**DNF3 Probable phospholipid-transporting ATPase DNF3, Saccharomyces cerevisiae [Q12674]**

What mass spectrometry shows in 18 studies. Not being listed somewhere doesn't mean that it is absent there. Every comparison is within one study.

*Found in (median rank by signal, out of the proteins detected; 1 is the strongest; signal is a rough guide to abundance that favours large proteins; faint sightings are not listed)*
- cultured cells  rank 2400 of 4300 (10 studies, middle half 1900 to 2900)

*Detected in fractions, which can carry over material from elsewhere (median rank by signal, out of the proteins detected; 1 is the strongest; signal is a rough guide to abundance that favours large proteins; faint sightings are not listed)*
- cultured cells, ER membranes, Elo3 immunoisolation  rank 95 of 2100 (1 study)
- cultured cells, carbonate-washed membranes  rank 280 of 2900 (1 study)
- cultured cells, ER membranes, Rtn1 immunoisolation  rank 270 of 1600 (1 study)
- cultured cells, crude membranes  rank 720 of 3500 (1 study)

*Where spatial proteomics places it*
- Golgi apparatus  yeast cells
- golgi apparatus  yeast cells

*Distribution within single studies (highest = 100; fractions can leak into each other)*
- fractions of cultured cells: ER membranes, Rtn1 immunoisolation 100, carbonate-washed membranes 51, crude membranes 23, whole 10
- fractions of cultured cells: 24,000 g pellet 100, 12,000 g pellet 90, 6,000 g pellet 40, 3,000 g pellet 13, down to 78,000 g pellet 6

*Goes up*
- vps1 deletion vs wild type [vacuoles isolated from Saccharomyces cerevisiae cells]: 4.2x (n=3)

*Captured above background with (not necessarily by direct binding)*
- Phb2-FLAG pull-down vs untagged wild-type control, LDS elution [anti-FLAG pull-downs from lysed mitochondria of Saccharomyces cerevisiae]: quantified only in Phb2-FLAG (n=3)

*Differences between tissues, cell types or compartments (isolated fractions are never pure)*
- Elo3-isolated ER membranes vs whole cell lysate [Saccharomyces cerevisiae cells expressing Elo3 bait grown in SCD complete medium]: 13x higher (n=3)
- Rtn1-isolated ER membranes vs whole cell lysate [Saccharomyces cerevisiae cells expressing Rtn1 bait grown in SCD complete medium]: 13x higher (n=3)

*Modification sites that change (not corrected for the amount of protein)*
- S1593 phosphorylation (Q12674): rapamycin for 1 h vs untreated, in npr1 deletion cells [Saccharomyces cerevisiae cells grown in synthetic dextrose complete medium]: 1.6x higher (n=3)
- S1593 phosphorylation (Q12674): heat shock vs exponential growth, both untreated [Saccharomyces cerevisiae cells grown in SD medium]: 3.4x lower (n=3)
- S1593 phosphorylation (Q12674): nitrogen starvation vs exponential growth, wild type [Saccharomyces cerevisiae wild-type cells grown in synthetic dextrose complete medium]: 1.8x higher (n=6)
- S1616 phosphorylation (Q12674): PKA inhibitor vs untreated, in exponential growth [Saccharomyces cerevisiae cells grown in SD medium]: 5.8x lower (n=3)
- S1616 phosphorylation (Q12674): 8 days of starvation vs exponential growth, both untreated [Saccharomyces cerevisiae cells grown in SD medium]: 9x lower (n=3)
- S621 phosphorylation (Q12674): rapamycin for 1 h vs untreated, in npr1 deletion cells [Saccharomyces cerevisiae cells grown in synthetic dextrose complete medium]: 1.7x higher (n=3)
- S651 phosphorylation (Q12674): 8 days of starvation vs exponential growth, both untreated [Saccharomyces cerevisiae cells grown in SD medium]: quantified only in day 8 untreated (n=3)
- S658 phosphorylation (Q12674): nitrogen starvation vs exponential growth, wild type [Saccharomyces cerevisiae wild-type cells grown in synthetic dextrose complete medium]: 14x lower (n=6)
- S677 phosphorylation (Q12674): rapamycin for 1 h vs untreated, in npr1 deletion cells [Saccharomyces cerevisiae cells grown in synthetic dextrose complete medium]: 2x higher (n=3)
- S677 phosphorylation (Q12674): nitrogen starvation vs exponential growth, wild type [Saccharomyces cerevisiae wild-type cells grown in synthetic dextrose complete medium]: 2.4x higher (n=6)
- S690 phosphorylation (Q12674): nitrogen starvation vs exponential growth, wild type [Saccharomyces cerevisiae wild-type cells grown in synthetic dextrose complete medium]: 3.2x higher (n=6)
- S699 phosphorylation (Q12674): rapamycin for 1 h vs untreated, in npr1 deletion cells [Saccharomyces cerevisiae cells grown in synthetic dextrose complete medium]: 1.9x higher (n=3)
- S896 phosphorylation (Q12674): nitrogen starvation vs exponential growth, wild type [Saccharomyces cerevisiae wild-type cells grown in synthetic dextrose complete medium]: 1.8x higher (n=6)
- S903 phosphorylation (Q12674): nitrogen starvation vs exponential growth, wild type [Saccharomyces cerevisiae wild-type cells grown in synthetic dextrose complete medium]: 1.8x higher (n=6)
- S908 phosphorylation (Q12674): rapamycin for 1 h vs untreated, in npr1 deletion cells [Saccharomyces cerevisiae cells grown in synthetic dextrose complete medium]: 1.6x higher (n=3)
- S908 phosphorylation (Q12674): 8 days of starvation vs exponential growth, both untreated [Saccharomyces cerevisiae cells grown in SD medium]: 10x lower (n=3)
- S908 phosphorylation (Q12674): nitrogen starvation vs exponential growth, wild type [Saccharomyces cerevisiae wild-type cells grown in synthetic dextrose complete medium]: 1.6x higher (n=6)
- T895 phosphorylation (Q12674): nitrogen starvation vs exponential growth, wild type [Saccharomyces cerevisiae wild-type cells grown in synthetic dextrose complete medium]: 1.8x higher (n=6)